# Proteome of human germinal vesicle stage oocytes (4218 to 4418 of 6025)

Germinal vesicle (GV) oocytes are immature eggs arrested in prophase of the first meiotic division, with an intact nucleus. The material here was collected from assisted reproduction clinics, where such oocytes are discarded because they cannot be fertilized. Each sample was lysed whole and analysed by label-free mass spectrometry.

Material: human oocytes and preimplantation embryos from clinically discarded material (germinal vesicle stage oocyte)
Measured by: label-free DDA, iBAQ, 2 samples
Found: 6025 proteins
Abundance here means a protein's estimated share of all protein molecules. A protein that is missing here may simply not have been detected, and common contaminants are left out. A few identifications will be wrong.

4218. ZNF624, Zinc finger protein 624 [1.8 ppm]
4219. SNX15, Sorting nexin-15 [1.8 ppm]
4220. ZBTB21, Zinc finger and BTB domain-containing protein 21 [1.8 ppm]
4221. MAPK4, Mitogen-activated protein kinase 4 [1.8 ppm]
4222. WDR59, GATOR2 complex protein WDR59 [1.8 ppm]
4223. MINK1, Misshapen-like kinase 1 [1.8 ppm]
4224. ATP2B4, Plasma membrane calcium-transporting ATPase 4 [1.8 ppm]
4225. GID8, Glucose-induced degradation protein 8 homolog [1.8 ppm, detected in 1 of 2]
4226. TNFAIP3, Tumor necrosis factor alpha-induced protein 3 [1.8 ppm]
4227. ABLIM2, Actin-binding LIM protein 2 [1.8 ppm, detected in 1 of 2]
4228. LMNB2, Lamin-B2 [1.8 ppm, detected in 1 of 2]
4229. PTAR1, Protein prenyltransferase alpha subunit repeat-containing protein 1 [1.8 ppm, detected in 1 of 2]
4230. OSBPL11, Oxysterol-binding protein-related protein 11 [1.8 ppm]
4231. ARFGEF2, Brefeldin A-inhibited guanine nucleotide-exchange protein 2 [1.8 ppm]
4232. MAST1, Microtubule-associated serine/threonine-protein kinase 1 [1.8 ppm]
4233. DST, Dystonin [1.8 ppm]
4234. CTIF, CBP80/20-dependent translation initiation factor [1.8 ppm, detected in 1 of 2]
4235. R3HCC1, R3H and coiled-coil domain-containing protein 1 [1.8 ppm, detected in 1 of 2]
4236. SIVA1, Apoptosis regulatory protein Siva [1.8 ppm, detected in 1 of 2]
4237. ATAD2, ATPase family AAA domain-containing protein 2 [1.8 ppm]
4238. DCAF17, DDB1- and CUL4-associated factor 17 [1.8 ppm, detected in 1 of 2]
4239. KIFAP3, Kinesin-associated protein 3 [1.8 ppm]
4240. TMCC3, Transmembrane and coiled-coil domain protein 3 [1.8 ppm]
4241. MERTK, Tyrosine-protein kinase Mer [1.8 ppm, detected in 1 of 2]
4242. IQCE, IQ domain-containing protein E [1.8 ppm]
4243. PIR, Pirin [1.8 ppm]
4244. DLGAP1, Disks large-associated protein 1 [1.8 ppm]
4245. MSL3B, MSL complex subunit 3B [1.8 ppm, detected in 1 of 2]
4246. CXADR, Coxsackievirus and adenovirus receptor [1.8 ppm, detected in 1 of 2]
4247. LSAMP, Limbic system-associated membrane protein [1.8 ppm, detected in 1 of 2]
4248. CEP120, Centrosomal protein of 120 kDa [1.8 ppm]
4249. PCID2, PCI domain-containing protein 2 [1.8 ppm]
4250. CDKN3, Cyclin-dependent kinase inhibitor 3 [1.8 ppm, detected in 1 of 2]
4251. ASCC3, Activating signal cointegrator 1 complex subunit 3 [1.8 ppm]
4252. KCTD14, BTB/POZ domain-containing protein KCTD14 [1.8 ppm, detected in 1 of 2]
4253. MDN1, Midasin [1.8 ppm]
4254. SEPTIN10, Septin-10 [1.8 ppm]
4255. RTN4R, Reticulon-4 receptor [1.8 ppm]
4256. CUSTOS, Protein CUSTOS [1.8 ppm, detected in 1 of 2]
4257. PREX2, Phosphatidylinositol 3,4,5-trisphosphate-dependent Rac exchanger 2 protein [1.8 ppm]
4258. SCRIB, Protein scribble homolog [1.8 ppm]
4259. UBE2S, Ubiquitin-conjugating enzyme E2 S [1.8 ppm]
4260. ITGAV, Integrin alpha-V [1.8 ppm]
4261. PHF1, PHD finger protein 1 [1.8 ppm]
4262. NHP2, H/ACA ribonucleoprotein complex subunit 2 [1.8 ppm, detected in 1 of 2]
4263. OGFRL1, Opioid growth factor receptor-like protein 1 [1.8 ppm, detected in 1 of 2]
4264. ATG5, Autophagy protein 5 [1.8 ppm]
4265. DNAJC16, DnaJ homolog subfamily C member 16 [1.8 ppm]
4266. PARP2, Poly [ADP-ribose] polymerase 2 [1.8 ppm]
4267. AKAP13, A-kinase anchor protein 13 [1.8 ppm]
4268. TASOR2, Protein TASOR 2 [1.8 ppm]
4269. ANKRD45, Ankyrin repeat domain-containing protein 45 [1.8 ppm, detected in 1 of 2]
4270. TMCO1, Calcium load-activated calcium channel [1.8 ppm, detected in 1 of 2]
4271. ZMYM5, Zinc finger MYM-type protein 5 [1.8 ppm, detected in 1 of 2]
4272. CRACD, Capping protein-inhibiting regulator of actin dynamics [1.8 ppm]
4273. SREBF1, Sterol regulatory element-binding protein 1 [1.7 ppm]
4274. EGLN1, Egl nine homolog 1 [1.7 ppm, detected in 1 of 2]
4275. MFSD4B, Sodium-dependent glucose transporter 1 [1.7 ppm, detected in 1 of 2]
4276. SLC12A6, Solute carrier family 12 member 6 [1.7 ppm]
4277. RPP40, Ribonuclease P protein subunit p40 [1.7 ppm, detected in 1 of 2]
4278. HSPG2, Basement membrane-specific heparan sulfate proteoglycan core protein [1.7 ppm]
4279. MCMBP, Mini-chromosome maintenance complex-binding protein [1.7 ppm]
4280. MRPL11, Large ribosomal subunit protein uL11m [1.7 ppm, detected in 1 of 2]
4281. ADCK1, AarF domain-containing protein kinase 1 [1.7 ppm]
4282. HTRA2, Serine protease HTRA2, mitochondrial [1.7 ppm]
4283. SSRP1, FACT complex subunit SSRP1 [1.7 ppm]
4284. PIAS2, E3 SUMO-protein ligase PIAS2 [1.7 ppm]
4285. MON1A, Vacuolar fusion protein MON1 homolog A [1.7 ppm]
4286. PAK1IP1, p21-activated protein kinase-interacting protein 1 [1.7 ppm, detected in 1 of 2]
4287. ARMCX3, Armadillo repeat-containing X-linked protein 3 [1.7 ppm, detected in 1 of 2]
4288. RAB35, Ras-related protein Rab-35 [1.7 ppm, detected in 1 of 2]
4289. ZNF416, Zinc finger protein 416 [1.7 ppm, detected in 1 of 2]
4290. SAP30L, Histone deacetylase complex subunit SAP30L [1.7 ppm]
4291. PTCD3, Small ribosomal subunit protein mS39 [1.7 ppm]
4292. PNPT1, Polyribonucleotide nucleotidyltransferase 1, mitochondrial [1.7 ppm]
4293. NCSTN, Nicastrin [1.7 ppm]
4294. CLN8, Protein CLN8 [1.7 ppm, detected in 1 of 2]
4295. RBBP5, Retinoblastoma-binding protein 5 [1.7 ppm]
4296. RANBP2, E3 SUMO-protein ligase RanBP2 [1.7 ppm]
4297. SEH1L, Nucleoporin SEH1 [1.7 ppm, detected in 1 of 2]
4298. CCNI, Cyclin-I [1.7 ppm, detected in 1 of 2]
4299. ARHGAP12, Rho GTPase-activating protein 12 [1.7 ppm]
4300. OFD1, Centriole and centriolar satellite protein OFD1 [1.7 ppm]
4301. TPCN1, Two pore channel protein 1 [1.7 ppm, detected in 1 of 2]
4302. CRYBG3, Very large A-kinase anchor protein [1.7 ppm]
4303. GSTCD, Glutathione S-transferase C-terminal domain-containing protein [1.7 ppm, detected in 1 of 2]
4304. PFKFB4, 6-phosphofructo-2-kinase/fructose-2,6-bisphosphatase 4 [1.7 ppm]
4305. DNAJB5, DnaJ homolog subfamily B member 5 [1.7 ppm, detected in 1 of 2]
4306. SERPING1, Plasma protease C1 inhibitor [1.7 ppm]
4307. INO80C, INO80 complex subunit C [1.7 ppm, detected in 1 of 2]
4308. AUTS2, Autism susceptibility gene 2 protein [1.7 ppm]
4309. RFFL, E3 ubiquitin-protein ligase rififylin [1.7 ppm, detected in 1 of 2]
4310. SEC14L1, SEC14-like protein 1 [1.7 ppm, detected in 1 of 2]
4311. NUBP1, Cytosolic Fe-S cluster assembly factor NUBP1 [1.7 ppm, detected in 1 of 2]
4312. METTL17, Ribosome assembly protein METTL17, mitochondrial [1.7 ppm]
4313. TRIM62, E3 ubiquitin-protein ligase TRIM62 [1.7 ppm]
4314. USP25, Ubiquitin carboxyl-terminal hydrolase 25 [1.7 ppm]
4315. PLD5, Inactive phospholipase D5 [1.7 ppm]
4316. DSTYK, Dual serine/threonine and tyrosine protein kinase [1.7 ppm]
4317. PUS3, tRNA pseudouridine(38/39) synthase [1.7 ppm]
4318. YME1L1, ATP-dependent zinc metalloprotease YME1L1 [1.7 ppm]
4319. KALRN, Kalirin [1.7 ppm]
4320. POLR3G, DNA-directed RNA polymerase III subunit RPC7 [1.7 ppm, detected in 1 of 2]
4321. ELP1, Elongator complex protein 1 [1.7 ppm]
4322. MMADHC, Cobalamin trafficking protein CblD [1.7 ppm, detected in 1 of 2]
4323. LIMS1, LIM and senescent cell antigen-like-containing domain protein 1 [1.7 ppm, detected in 1 of 2]
4324. ANAPC5, Anaphase-promoting complex subunit 5 [1.7 ppm]
4325. USP20, Ubiquitin carboxyl-terminal hydrolase 20 [1.7 ppm]
4326. PPP1R21, Protein phosphatase 1 regulatory subunit 21 [1.7 ppm]
4327. ABTB2, Ankyrin repeat and BTB/POZ domain-containing protein 2 [1.7 ppm, detected in 1 of 2]
4328. KCTD1, BTB/POZ domain-containing protein KCTD1 [1.7 ppm, detected in 1 of 2]
4329. BRF1, Transcription factor IIIB 90 kDa subunit [1.7 ppm, detected in 1 of 2]
4330. KIF14, Kinesin-like protein KIF14 [1.7 ppm]
4331. KNTC1, Kinetochore-associated protein 1 [1.7 ppm]
4332. C3orf38, Uncharacterized protein C3orf38 [1.7 ppm, detected in 1 of 2]
4333. CCDC134, Coiled-coil domain-containing protein 134 [1.7 ppm, detected in 1 of 2]
4334. NHLRC3, NHL repeat-containing protein 3 [1.7 ppm, detected in 1 of 2]
4335. MAP7D1, MAP7 domain-containing protein 1 [1.6 ppm]
4336. PIGA, Phosphatidylinositol N-acetylglucosaminyltransferase subunit A [1.6 ppm]
4337. KRT7, Keratin, type II cytoskeletal 7 [1.6 ppm]
4338. AKT3, RAC-gamma serine/threonine-protein kinase [1.6 ppm]
4339. NDE1, Nuclear distribution protein nudE homolog 1 [1.6 ppm, detected in 1 of 2]
4340. CTNNBL1, Beta-catenin-like protein 1 [1.6 ppm, detected in 1 of 2]
4341. NUP98, Nuclear pore complex protein Nup98-Nup96 [1.6 ppm]
4342. LGALS3, Galectin-3 [1.6 ppm, detected in 1 of 2]
4343. PXK, PX domain-containing protein kinase-like protein [1.6 ppm]
4344. MCM7, DNA replication licensing factor MCM7 [1.6 ppm]
4345. TMEM64, Transmembrane protein 64 [1.6 ppm, detected in 1 of 2]
4346. PNMA3, Paraneoplastic antigen Ma3 [1.6 ppm, detected in 1 of 2]
4347. AFF1, AF4/FMR2 family member 1 [1.6 ppm]
4348. WNK1, Serine/threonine-protein kinase WNK1 [1.6 ppm]
4349. AP1S3, AP-1 complex subunit sigma-3 [1.6 ppm, detected in 1 of 2]
4350. TBC1D22A, TBC1 domain family member 22A [1.6 ppm]
4351. RNASEH2A, Ribonuclease H2 subunit A [1.6 ppm, detected in 1 of 2]
4352. TARS2, Threonine--tRNA ligase, mitochondrial [1.6 ppm]
4353. ZC3H7B, Zinc finger CCCH domain-containing protein 7B [1.6 ppm]
4354. PARD6G, Partitioning defective 6 homolog gamma [1.6 ppm]
4355. ABCC4, ATP-binding cassette sub-family C member 4 [1.6 ppm]
4356. WDR11, WD repeat-containing protein 11 [1.6 ppm]
4357. NOL9, Polynucleotide 5'-hydroxyl-kinase NOL9 [1.6 ppm]
4358. SHROOM4, Protein Shroom4 [1.6 ppm]
4359. RPP21, Ribonuclease P protein subunit p21 [1.6 ppm, detected in 1 of 2]
4360. CELSR2, Cadherin EGF LAG seven-pass G-type receptor 2 [1.6 ppm]
4361. PACC1, Proton-activated chloride channel [1.6 ppm, detected in 1 of 2]
4362. SORBS1, Sorbin and SH3 domain-containing protein 1 [1.6 ppm]
4363. SLC39A6, Zinc transporter ZIP6 [1.6 ppm]
4364. SH3BP2, SH3 domain-binding protein 2 [1.6 ppm, detected in 1 of 2]
4365. GOLGB1, Golgin subfamily B member 1 [1.6 ppm]
4366. GTPBP1, GTP-binding protein 1 [1.6 ppm]
4367. SYNRG, Synergin gamma [1.6 ppm]
4368. TBC1D2, TBC1 domain family member 2A [1.6 ppm]
4369. NANP, N-acylneuraminate-9-phosphatase [1.6 ppm, detected in 1 of 2]
4370. MRPS2, Small ribosomal subunit protein uS2m [1.6 ppm, detected in 1 of 2]
4371. ROCK2, Rho-associated protein kinase 2 [1.6 ppm]
4372. FBH1, F-box DNA helicase 1 [1.6 ppm]
4373. RIOK3, Serine/threonine-protein kinase RIO3 [1.6 ppm, detected in 1 of 2]
4374. RBM34, RNA-binding protein 34 [1.6 ppm, detected in 1 of 2]
4375. NAA35, N-alpha-acetyltransferase 35, NatC auxiliary subunit [1.6 ppm]
4376. SLC7A2, Cationic amino acid transporter 2 [1.6 ppm, detected in 1 of 2]
4377. NBEAL2, Neurobeachin-like protein 2 [1.6 ppm]
4378. FPGT, Fucose-1-phosphate guanylyltransferase [1.6 ppm]
4379. SIAE, Sialate O-acetylesterase [1.6 ppm, detected in 1 of 2]
4380. STRBP, Spermatid perinuclear RNA-binding protein [1.6 ppm, detected in 1 of 2]
4381. U2SURP, U2 snRNP-associated SURP motif-containing protein [1.6 ppm]
4382. DEPDC7, DEP domain-containing protein 7 [1.6 ppm, detected in 1 of 2]
4383. JMJD4, 2-oxoglutarate and iron-dependent oxygenase JMJD4 [1.6 ppm]
4384. ZDHHC3, Palmitoyltransferase ZDHHC3 [1.6 ppm, detected in 1 of 2]
4385. ZNF552, Zinc finger protein 552 [1.6 ppm, detected in 1 of 2]
4386. UPF2, Regulator of nonsense transcripts 2 [1.6 ppm]
4387. CHST10, Carbohydrate sulfotransferase 10 [1.6 ppm, detected in 1 of 2]
4388. RABEP1, Rab GTPase-binding effector protein 1 [1.6 ppm]
4389. BCAS3, BCAS3 microtubule associated cell migration factor [1.6 ppm]
4390. C2orf69, Mitochondrial protein C2orf69 [1.6 ppm]
4391. PLEKHG2, Pleckstrin homology domain-containing family G member 2 [1.6 ppm]
4392. BRWD1, Bromodomain and WD repeat-containing protein 1 [1.6 ppm]
4393. KIAA1958, Uncharacterized protein KIAA1958 [1.6 ppm, detected in 1 of 2]
4394. HECTD3, E3 ubiquitin-protein ligase HECTD3 [1.6 ppm]
4395. NR3C1, Glucocorticoid receptor [1.6 ppm]
4396. KIF22, Kinesin-like protein KIF22 [1.6 ppm]
4397. PRMT7, Protein arginine N-methyltransferase 7 [1.6 ppm, detected in 1 of 2]
4398. LYSET, Lysosomal enzyme trafficking factor [1.6 ppm, detected in 1 of 2]
4399. HSPA14, Heat shock 70 kDa protein 14 [1.5 ppm]
4400. RIPOR2, Rho family-interacting cell polarization regulator 2 [1.5 ppm]
4401. CENATAC, Centrosomal AT-AC splicing factor [1.5 ppm, detected in 1 of 2]
4402. HACD2, Very-long-chain (3R)-3-hydroxyacyl-CoA dehydratase 2 [1.5 ppm, detected in 1 of 2]
4403. ME2, NAD-dependent malic enzyme, mitochondrial [1.5 ppm]
4404. MLH1, DNA mismatch repair protein Mlh1 [1.5 ppm]
4405. ZFPL1, Zinc finger protein-like 1 [1.5 ppm, detected in 1 of 2]
4406. EXOSC10, Exosome complex component 10 [1.5 ppm]
4407. WRN, Bifunctional 3'-5' exonuclease/ATP-dependent helicase WRN [1.5 ppm]
4408. RABGEF1, Rab5 GDP/GTP exchange factor [1.5 ppm]
4409. PHF6, PHD finger protein 6 [1.5 ppm, detected in 1 of 2]
4410. MLXIP, MLX-interacting protein [1.5 ppm]
4411. MORC3, MORC family CW-type zinc finger protein 3 [1.5 ppm]
4412. METTL2B, tRNA N(3)-cytidine methyltransferase METTL2B [1.5 ppm]
4413. NCDN, Neurochondrin [1.5 ppm]
4414. KIF3A, Kinesin-like protein KIF3A [1.5 ppm]
4415. EHBP1, EH domain-binding protein 1 [1.5 ppm]
4416. GPATCH8, G patch domain-containing protein 8 [1.5 ppm]
4417. HAGH, Hydroxyacylglutathione hydrolase, mitochondrial [1.5 ppm, detected in 1 of 2]
4418. DIAPH3, Protein diaphanous homolog 3 [1.5 ppm]